## SCYL1 – N-terminal kinase-like protein in Gallus gallus

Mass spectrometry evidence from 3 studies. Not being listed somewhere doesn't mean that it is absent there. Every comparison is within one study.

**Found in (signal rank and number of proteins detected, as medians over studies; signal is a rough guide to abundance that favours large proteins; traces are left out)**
- DT40 cells	no. 2300 of 4100 (1 study)
- brain	no. 2800 of 6300 (1 study)
- liver	no. 2600 of 5300 (1 study)

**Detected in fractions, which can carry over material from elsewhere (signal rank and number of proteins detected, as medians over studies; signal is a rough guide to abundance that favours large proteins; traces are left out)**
- DT40 cells, chromatin	no. 630 of 4200 (1 study)